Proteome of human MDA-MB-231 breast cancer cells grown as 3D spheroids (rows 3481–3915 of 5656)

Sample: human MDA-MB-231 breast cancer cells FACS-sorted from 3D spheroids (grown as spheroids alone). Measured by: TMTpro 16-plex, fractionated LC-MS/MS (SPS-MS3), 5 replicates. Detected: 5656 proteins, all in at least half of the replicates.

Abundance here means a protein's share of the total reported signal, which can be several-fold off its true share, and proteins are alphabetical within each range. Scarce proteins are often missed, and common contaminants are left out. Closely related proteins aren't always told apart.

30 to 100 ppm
gene	description
ACOT2	Acyl-coenzyme A thioesterase 2, mitochondrial
ACSF3	Malonate--CoA ligase ACSF3, mitochondrial
ACTA2	Actin, aortic smooth muscle
AIDA	Axin interactor, dorsalization-associated protein
AJUBA	LIM domain-containing protein ajuba
ARB2A	Cotranscriptional regulator ARB2A
ARGLU1	Arginine and glutamate-rich protein 1
ARHGAP32	Rho GTPase-activating protein 32
ARID2	AT-rich interactive domain-containing protein 2
ARID4A	AT-rich interactive domain-containing protein 4A
ARIH1	E3 ubiquitin-protein ligase ARIH1
ARK2N	Protein ARK2N
ARNT	Aryl hydrocarbon receptor nuclear translocator
ASAP3	Arf-GAP with SH3 domain, ANK repeat and PH domain-containing protein 3
ASB1	Ankyrin repeat and SOCS box protein 1
ATG7	Ubiquitin-like modifier-activating enzyme ATG7
ATP6V1G1	V-type proton ATPase subunit G 1
AUP1	Lipid droplet-regulating VLDL assembly factor AUP1
B3GAT3	Galactosylgalactosylxylosylprotein 3-beta-glucuronosyltransferase 3
BAG1	BAG family molecular chaperone regulator 1
BAZ2A	Bromodomain adjacent to zinc finger domain protein 2A
BCAT1	Branched-chain-amino-acid aminotransferase, cytosolic
BRD8	Bromodomain-containing protein 8
C1GALT1C1	C1GALT1-specific chaperone 1
C1orf52	UPF0690 protein C1orf52
CA13	Carbonic anhydrase 13
CARD8	Caspase recruitment domain-containing protein 8
CBX4	E3 SUMO-protein ligase CBX4
CCDC174	Coiled-coil domain-containing protein 174
CCDC85C	Coiled-coil domain-containing protein 85C
CDC16	Cell division cycle protein 16 homolog
CDCA8	Borealin
CHN1	N-chimaerin
CHST14	Carbohydrate sulfotransferase 14
CIAO2A	Cytosolic iron-sulfur assembly component 2A
CKS1B	Cyclin-dependent kinases regulatory subunit 1
CLK2	Dual specificity protein kinase CLK2
CLN5	Bis(monoacylglycero)phosphate synthase CLN5
CMSS1	Protein CMSS1
COA7	Cytochrome c oxidase assembly factor 7
COIL	Coilin
COPS7B	COP9 signalosome complex subunit 7b
COX4I1	Cytochrome c oxidase subunit 4 isoform 1, mitochondrial
CSPG4	Chondroitin sulfate proteoglycan 4
CSRP1	Cysteine and glycine-rich protein 1
CUL7	Cullin-7
CXorf38	Uncharacterized protein CXorf38
DCAF8	DDB1- and CUL4-associated factor 8
DEF6	Differentially expressed in FDCP 6 homolog
DHX37	Probable ATP-dependent RNA helicase DHX37
DNLZ	DNL-type zinc finger protein
DOCK1	Dedicator of cytokinesis protein 1
DYNLL2	Dynein light chain 2, cytoplasmic
EEF1AKMT2	EEF1A lysine methyltransferase 2
EEFSEC	Selenocysteine-specific elongation factor
EHHADH	Peroxisomal bifunctional enzyme
EIF2B5	Translation initiation factor eIF2B subunit epsilon
EMD	Emerin
ENOSF1	Mitochondrial enolase superfamily member 1
ENTPD5	Nucleoside diphosphate phosphatase ENTPD5
FARP1	FERM, ARHGEF and pleckstrin domain-containing protein 1
FHIP1B	FHF complex subunit HOOK-interacting protein 1B
FILIP1L	Filamin A-interacting protein 1-like
FRK	Tyrosine-protein kinase FRK
GNL3L	Guanine nucleotide-binding protein-like 3-like protein
GOLIM4	Golgi integral membrane protein 4
GPATCH11	G patch domain-containing protein 11
GSTM2	Glutathione S-transferase Mu 2
HAUS5	HAUS augmin-like complex subunit 5
HDHD2	Haloacid dehalogenase-like hydrolase domain-containing protein 2
HLA-C	HLA class I histocompatibility antigen, C alpha chain
HSPG2	Basement membrane-specific heparan sulfate proteoglycan core protein
IDI1	Isopentenyl-diphosphate Delta-isomerase 1
IFIT5	Interferon-induced protein with tetratricopeptide repeats 5
IFT57	Intraflagellar transport protein 57 homolog
IKBKB	Inhibitor of nuclear factor kappa-B kinase subunit beta
IMPA2	Inositol monophosphatase 2
IPO11	Importin-11
ISY1	Pre-mRNA-splicing factor ISY1 homolog
KAT8	Histone acetyltransferase KAT8
KATNB1	Katanin p80 WD40 repeat-containing subunit B1
KBTBD2	Kelch repeat and BTB domain-containing protein 2
KDM4A	Lysine-specific demethylase 4A
KHDRBS3	KH domain-containing, RNA-binding, signal transduction-associated protein 3
KIRREL1	Kin of IRRE-like protein 1
KMT2A	Histone-lysine N-methyltransferase 2A
KPNA6	Importin subunit alpha-7
L2HGDH	L-2-hydroxyglutarate dehydrogenase, mitochondrial
L3MBTL3	Lethal(3)malignant brain tumor-like protein 3
LAS1L	Ribosomal biogenesis protein LAS1L
LEMD2	LEM domain-containing protein 2
LRCH1	Leucine-rich repeat and calponin homology domain-containing protein 1
LRRC57	Leucine-rich repeat-containing protein 57
LYSMD2	LysM and putative peptidoglycan-binding domain-containing protein 2
MAGEC2	Melanoma-associated antigen C2
MAGED1	Melanoma-associated antigen D1
MAPK13	Mitogen-activated protein kinase 13
MCM3AP	Germinal-center associated nuclear protein
MDN1	Midasin
MED6	Mediator of RNA polymerase II transcription subunit 6
MFGE8	Lactadherin
MGAT1	Alpha-1,3-mannosyl-glycoprotein 2-beta-N-acetylglucosaminyltransferase
MGAT2	Alpha-1,6-mannosyl-glycoprotein 2-beta-N-acetylglucosaminyltransferase
MIB1	E3 ubiquitin-protein ligase MIB1
MICU1	Calcium uptake protein 1, mitochondrial
MID2	Probable E3 ubiquitin-protein ligase MID2
MIF	Macrophage migration inhibitory factor
MOCOS	Molybdenum cofactor sulfurase
MRPL16	Large ribosomal subunit protein uL16m
MRTFB	Myocardin-related transcription factor B
MTERF3	Transcription termination factor 3, mitochondrial
MTFR1L	Mitochondrial fission regulator 1-like
MTPAP	Poly(A) RNA polymerase, mitochondrial
NARS2	Asparaginyl-tRNA synthetase
NCOA2	Nuclear receptor coactivator 2
NFIB	Nuclear factor 1 B-type
NFU1	NFU1 iron-sulfur cluster scaffold homolog, mitochondrial
NHP2	H/ACA ribonucleoprotein complex subunit 2
NRF1	Nuclear respiratory factor 1
NSUN5	28S rRNA (cytosine-C(5))-methyltransferase
NVL	Nuclear valosin-containing protein-like
OAS3	2'-5'-oligoadenylate synthase 3
ORC2	Origin recognition complex subunit 2
ORC4	Origin recognition complex subunit 4
OSBPL11	Oxysterol-binding protein-related protein 11
PARP14	Protein mono-ADP-ribosyltransferase PARP14
PBXIP1	Pre-B-cell leukemia transcription factor-interacting protein 1
PCBD2	Pterin-4-alpha-carbinolamine dehydratase 2
PCBP3	Poly(rC)-binding protein 3
PLEKHA7	Pleckstrin homology domain-containing family A member 7
PLEKHG3	Pleckstrin homology domain-containing family G member 3
POLR2C	DNA-directed RNA polymerase II subunit RPB3
POLR2L	DNA-directed RNA polymerases I, II, and III subunit RPABC5
PPHLN1	Periphilin-1
PTP4A1	Protein tyrosine phosphatase type IVA 1
PTPRG	Receptor-type tyrosine-protein phosphatase gamma
PTPRS	Receptor-type tyrosine-protein phosphatase S
PYCR3	Pyrroline-5-carboxylate reductase 3
PYROXD2	Pyridine nucleotide-disulfide oxidoreductase domain-containing protein 2
RAB15	Ras-related protein Rab-15
RAB4A	Ras-related protein Rab-4A
RAB8A	Ras-related protein Rab-8A
RABGGTB	Geranylgeranyl transferase type-2 subunit beta
RALBP1	RalA-binding protein 1
RALGPS2	Ras-specific guanine nucleotide-releasing factor RalGPS2
RAPGEF1	Rap guanine nucleotide exchange factor 1
RASSF7	Ras association domain-containing protein 7
RBMS3	RNA-binding motif, single-stranded-interacting protein 3
RBSN	Rabenosyn-5
RGPD5	RANBP2-like and GRIP domain-containing protein 5/6
RMDN3	Regulator of microtubule dynamics protein 3
RPUSD2	Pseudouridylate synthase RPUSD2
RPUSD3	Mitochondrial mRNA pseudouridine synthase RPUSD3
RSRC1	Serine/Arginine-related protein 53
RXRB	Retinoic acid receptor RXR-beta
SBF1	Myotubularin-related protein 5
SH3BP2	SH3 domain-binding protein 2
SHB	SH2 domain-containing adapter protein B
SHCBP1	SHC SH2 domain-binding protein 1
SLC35B2	Adenosine 3'-phospho 5'-phosphosulfate transporter 1
SLU7	Pre-mRNA-splicing factor SLU7
SPIRE1	Protein spire homolog 1
SRA1	Steroid receptor RNA activator 1
SRBD1	S1 RNA-binding domain-containing protein 1
SRCAP	Helicase SRCAP
STARD13	StAR-related lipid transfer protein 13
STX8	Syntaxin-8
SYNC	Syncoilin
TANC2	Protein TANC2
TARS3	Threonine--tRNA ligase 2, cytoplasmic
TCAF1	TRPM8 channel-associated factor 1
TEX2	Testis-expressed protein 2
TMEM165	Putative divalent cation/proton antiporter TMEM165
TSC22D4	TSC22 domain family protein 4
TSEN54	tRNA-splicing endonuclease subunit Sen54
UBE2B	Ubiquitin-conjugating enzyme E2 B
UBR2	E3 ubiquitin-protein ligase UBR2
UBR3	E3 ubiquitin-protein ligase UBR3
UBR7	Putative E3 ubiquitin-protein ligase UBR7
UCK2	Uridine-cytidine kinase 2
UQCC1	Ubiquinol-cytochrome c reductase complex assembly factor 1
UQCRFS1	Cytochrome b-c1 complex subunit Rieske, mitochondrial
VPS16	Vacuolar protein sorting-associated protein 16 homolog
WARS2	Tryptophan--tRNA ligase, mitochondrial
WASHC2C	WASH complex subunit 2C
WDR89	WD repeat-containing protein 89
WDSUB1	WD repeat, SAM and U-box domain-containing protein 1
YEATS2	YEATS domain-containing protein 2
YTHDC1	YTH domain-containing protein 1
YTHDF2	YTH domain-containing family protein 2
ZCCHC17	Zinc finger CCHC domain-containing protein 17
ZGPAT	Zinc finger CCCH-type with G patch domain-containing protein
ZHX2	Zinc fingers and homeoboxes protein 2
ZMYM4	Zinc finger MYM-type protein 4
ZNF330	Zinc finger protein 330
ZZEF1	Zinc finger ZZ-type and EF-hand domain-containing protein 1

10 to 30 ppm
symbol	name
AARS2	Alanine--tRNA ligase, mitochondrial
ABHD4	(Lyso)-N-acylphosphatidylethanolamine lipase
ACAD8	Isobutyryl-CoA dehydrogenase, mitochondrial
AKT1S1	Proline-rich AKT1 substrate 1
AKT3	RAC-gamma serine/threonine-protein kinase
ALG13	UDP-N-acetylglucosamine transferase subunit ALG13
ALKBH8	tRNA (carboxymethyluridine(34)-5-O)-methyltransferase ALKBH8
ANAPC7	Anaphase-promoting complex subunit 7
ANKIB1	Ankyrin repeat and IBR domain-containing protein 1
ANKRD11	Ankyrin repeat domain-containing protein 11
ANKRD28	Serine/threonine-protein phosphatase 6 regulatory ankyrin repeat subunit A
ANKRD52	Serine/threonine-protein phosphatase 6 regulatory ankyrin repeat subunit C
AP1S1	AP-1 complex subunit sigma-1A
APOE	Apolipoprotein E
ARFGEF3	Brefeldin A-inhibited guanine nucleotide-exchange protein 3
ASB6	Ankyrin repeat and SOCS box protein 6
ATP2A3	Sarcoplasmic/endoplasmic reticulum calcium ATPase 3
ATRIP	ATR-interacting protein
ATXN3	Ataxin-3
BCAS3	BCAS3 microtubule associated cell migration factor
BCL3	B-cell lymphoma 3 protein
BICC1	Protein bicaudal C homolog 1
BRMS1L	Breast cancer metastasis-suppressor 1-like protein
BRPF3	Bromodomain and PHD finger-containing protein 3
BUD13	BUD13 homolog
C3orf38	Uncharacterized protein C3orf38
CA12	Carbonic anhydrase 12
CAMSAP1	Calmodulin-regulated spectrin-associated protein 1
CARHSP1	Calcium-regulated heat-stable protein 1
CCNDBP1	Cyclin-D1-binding protein 1
CCS	Copper chaperone for superoxide dismutase
CD58	Lymphocyte function-associated antigen 3
CDC123	Translation initiation factor eIF2 assembly protein
CDC45	Cell division control protein 45 homolog
CDK13	Cyclin-dependent kinase 13
CDK6	Cyclin-dependent kinase 6
CELF2	CUGBP Elav-like family member 2
CHD1	Chromodomain-helicase-DNA-binding protein 1
CHEK2	Serine/threonine-protein kinase Chk2
CLOCK	Circadian locomoter output cycles protein kaput
CNOT4	CCR4-NOT transcription complex subunit 4
COMMD1	COMM domain-containing protein 1
COMMD9	COMM domain-containing protein 9
CSTF2	Cleavage stimulation factor subunit 2
CSTF2T	Cleavage stimulation factor subunit 2 tau variant
CTBS	Di-N-acetylchitobiase
CYB5R4	Cytochrome b5 reductase 4
DCAF6	DDB1- and CUL4-associated factor 6
DDA1	DET1- and DDB1-associated protein 1
DDX55	ATP-dependent RNA helicase DDX55
DEPTOR	DEP domain-containing mTOR-interacting protein
DGCR8	Microprocessor complex subunit DGCR8
DHX57	Putative ATP-dependent RNA helicase DHX57
DIAPH3	Protein diaphanous homolog 3
DIP2A	Disco-interacting protein 2 homolog A
DIS3L	DIS3-like exonuclease 1
DPYSL4	Dihydropyrimidinase-related protein 4
DSCC1	Sister chromatid cohesion protein DCC1
DTD1	D-aminoacyl-tRNA deacylase 1
EED	Polycomb protein EED
EIF5A2	Eukaryotic translation initiation factor 5A-2
ELP2	Elongator complex protein 2
ELP5	Elongator complex protein 5
ELP6	Elongator complex protein 6
ENDOD1	Endonuclease domain-containing 1 protein
ENDOG	Endonuclease G, mitochondrial
ERCC3	General transcription and DNA repair factor IIH helicase/translocase subunit XPB
EVI5	Ecotropic viral integration site 5 protein homolog
EXOSC4	Exosome complex component RRP41
EXOSC6	Exosome complex component MTR3
F8A1	40-kDa huntingtin-associated protein
FAM111B	Serine protease FAM111B
FASTKD2	FAST kinase domain-containing protein 2, mitochondrial
FBXL18	F-box/LRR-repeat protein 18
FBXO7	F-box only protein 7
GALC	Galactocerebrosidase
GIGYF1	GRB10-interacting GYF protein 1
GLMN	Glomulin
GLYR1	Cytokine-like nuclear factor N-PAC
GNPTG	N-acetylglucosamine-1-phosphotransferase subunit gamma
GOLPH3L	Golgi phosphoprotein 3-like
GPSM1	G-protein-signaling modulator 1
GPSM2	G-protein-signaling modulator 2
GTF2H4	General transcription factor IIH subunit 4
GTF3C2	General transcription factor 3C polypeptide 2
HAUS8	HAUS augmin-like complex subunit 8
HDHD3	Haloacid dehalogenase-like hydrolase domain-containing protein 3
HIKESHI	Protein Hikeshi
HINT3	Adenosine 5'-monophosphoramidase HINT3
HMOX1	Heme oxygenase 1
HSP90AA4P	Putative heat shock protein HSP 90-alpha A4
HSPA1L	Heat shock 70 kDa protein 1-like
HYCC1	Hyccin
HYPK	Huntingtin-interacting protein K
INO80E	INO80 complex subunit E
INPP1	Inositol polyphosphate 1-phosphatase
INTS2	Integrator complex subunit 2
INTS6	Integrator complex subunit 6
IQSEC1	IQ motif and SEC7 domain-containing protein 1
IRF2BP1	Interferon regulatory factor 2-binding protein 1
IRF9	Interferon regulatory factor 9
ITPKC	Inositol-trisphosphate 3-kinase C
JOSD2	Josephin-2
KATNA1	Katanin p60 ATPase-containing subunit A1
KDM4B	Lysine-specific demethylase 4B
LANCL2	LanC-like protein 2
LENG8	Leukocyte receptor cluster member 8
LGALS8	Galectin-8
LIMK1	LIM domain kinase 1
LONP2	Lon protease homolog 2, peroxisomal
LOXL4	Lysyl oxidase homolog 4
LRRC20	Leucine-rich repeat-containing protein 20
LRWD1	Leucine-rich repeat and WD repeat-containing protein 1
LSM14A	Protein LSM14 homolog A
LZTS2	Leucine zipper putative tumor suppressor 2
MAP1LC3A	Microtubule-associated protein 1 light chain 3 alpha
MAP3K7	Mitogen-activated protein kinase kinase kinase 7
MAPK9	Mitogen-activated protein kinase 9
MAX	Protein max
MBD2	Methyl-CpG-binding domain protein 2
MED13	Mediator of RNA polymerase II transcription subunit 13
MET	Hepatocyte growth factor receptor
MICU2	Calcium uptake protein 2, mitochondrial
MIF4GD	MIF4G domain-containing protein
MITD1	MIT domain-containing protein 1
MLEC	Malectin
MLF2	Myeloid leukemia factor 2
MLLT1	Protein ENL
MLYCD	Malonyl-CoA decarboxylase, mitochondrial
MMADHC	Cobalamin trafficking protein CblD
MON1A	Vacuolar fusion protein MON1 homolog A
MROH1	Maestro heat-like repeat-containing protein family member 1
MRPL18	Large ribosomal subunit protein uL18m
MRPL28	Large ribosomal subunit protein bL28m
MRPL33	Large ribosomal subunit protein bL33m
MRPL55	Large ribosomal subunit protein mL55
MRPS16	Small ribosomal subunit protein bS16m
MRPS34	Small ribosomal subunit protein mS34
MSTO1	Protein misato homolog 1
MTM1	Myotubularin
MTPN	Myotrophin
MYCBP2	E3 ubiquitin-protein ligase MYCBP2
MYO5B	Unconventional myosin-Vb
NAA16	N-alpha-acetyltransferase 16, NatA auxiliary subunit
NAPB	Beta-soluble NSF attachment protein
NBEAL1	Neurobeachin-like protein 1
NCAPD3	Condensin-2 complex subunit D3
NDUFB4	NADH dehydrogenase [ubiquinone] 1 beta subcomplex subunit 4
NDUFB6	NADH dehydrogenase [ubiquinone] 1 beta subcomplex subunit 6
NLE1	Notchless protein homolog 1
NOL9	Polynucleotide 5'-hydroxyl-kinase NOL9
NPTN	Neuroplastin
NQO2	Ribosyldihydronicotinamide dehydrogenase [quinone]
NRP1	Neuropilin-1
NT5C	5'(3')-deoxyribonucleotidase, cytosolic type
NUDT14	Uridine diphosphate glucose pyrophosphatase NUDT14
NUDT18	8-oxo-dGDP phosphatase NUDT18
OBSL1	Obscurin-like protein 1
PARP2	Poly [ADP-ribose] polymerase 2
PCBD1	Pterin-4-alpha-carbinolamine dehydratase
PCDHA3	Protocadherin alpha-3
PCF11	Pre-mRNA cleavage complex 2 protein Pcf11
PDK3	[Pyruvate dehydrogenase (acetyl-transferring)] kinase isozyme 3, mitochondrial
PDLIM3	PDZ and LIM domain protein 3
PFDN1	Prefoldin subunit 1
PHF23	PHD finger protein 23
PLEKHM2	Pleckstrin homology domain-containing family M member 2
PLK1	Serine/threonine-protein kinase PLK1
POLA1	DNA polymerase alpha catalytic subunit
POLE2	DNA polymerase epsilon subunit 2
PPIC	Peptidyl-prolyl cis-trans isomerase C
PPIL2	RING-type E3 ubiquitin-protein ligase PPIL2
PPIL3	Peptidyl-prolyl cis-trans isomerase-like 3
PREPL	Prolyl endopeptidase-like
PRKRIP1	PRKR-interacting protein 1
PRPS1	Ribose-phosphate pyrophosphokinase 1
PTPN13	Tyrosine-protein phosphatase non-receptor type 13
PTPRA	Receptor-type tyrosine-protein phosphatase alpha
RAB23	Ras-related protein Rab-23
RBM19	Probable RNA-binding protein 19
REEP3	Receptor expression-enhancing protein 3
RFTN1	Raftlin
RGS3	Regulator of G-protein signaling 3
RHOA	Transforming protein RhoA
RILPL1	RILP-like protein 1
ROR1	Inactive tyrosine-protein kinase transmembrane receptor ROR1
RTRAF	RNA transcription, translation and transport factor protein
RUFY3	Protein RUFY3
RUNX2	Runt-related transcription factor 2
SACS	Sacsin
SAMD1	Sterile alpha motif domain-containing protein 1
SAR1A	Small COPII coat GTPase SAR1A
SEC61B	Protein transport protein Sec61 subunit beta
SGSH	N-sulphoglucosamine sulphohydrolase
SH3BP5L	SH3 domain-binding protein 5-like
SH3D19	SH3 domain-containing protein 19
SH3PXD2B	SH3 and PX domain-containing protein 2B
SHANK2	SH3 and multiple ankyrin repeat domains protein 2
SIAE	Sialate O-acetylesterase
SIRT2	NAD-dependent protein deacetylase sirtuin-2
SKA2	Spindle and kinetochore-associated protein 2
SNAP29	Synaptosomal-associated protein 29
SNRPGP15	Putative small nuclear ribonucleoprotein G-like protein 15
SNX18	Sorting nexin-18
SPCS3	Signal peptidase complex subunit 3
SPINDOC	Spindlin interactor and repressor of chromatin-binding protein
SRF	Serum response factor
SRGAP1	SLIT-ROBO Rho GTPase-activating protein 1
ST3GAL1	CMP-N-acetylneuraminate-beta-galactosamide-alpha-2,3-sialyltransferase 1
STAG1	Cohesin subunit SA-1
STK11IP	Serine/threonine-protein kinase 11-interacting protein
STT3B	Dolichyl-diphosphooligosaccharide--protein glycosyltransferase subunit STT3B
SYNGR2	Synaptogyrin-2
SYNJ1	Synaptojanin-1
TAF2	Transcription initiation factor TFIID subunit 2
TDRD7	Tudor domain-containing protein 7
TECR	Very-long-chain enoyl-CoA reductase
TIMELESS	Protein timeless homolog
TIMP1	Metalloproteinase inhibitor 1
TLK2	Serine/threonine-protein kinase tousled-like 2
TMED4	Transmembrane emp24 domain-containing protein 4
TNPO3	Transportin-3
TPMT	Thiopurine S-methyltransferase
TRIM3	Tripartite motif-containing protein 3
TRMT61A	tRNA (adenine(58)-N(1))-methyltransferase catalytic subunit TRMT61A
TRUB1	Pseudouridylate synthase TRUB1
UBR1	E3 ubiquitin-protein ligase UBR1
USP3	Ubiquitin carboxyl-terminal hydrolase 3
VANGL1	Vang-like protein 1
VPS25	Vacuolar protein-sorting-associated protein 25
VPS29	Vacuolar protein sorting-associated protein 29
VPS41	Vacuolar protein sorting-associated protein 41 homolog
VPS50	Syndetin
VPS8	Vacuolar protein sorting-associated protein 8 homolog
WBP4	WW domain-binding protein 4
WIZ	Protein Wiz
ZFYVE21	Zinc finger FYVE domain-containing protein 21
ZNRD2	Protein ZNRD2
ZZZ3	ZZ-type zinc finger-containing protein 3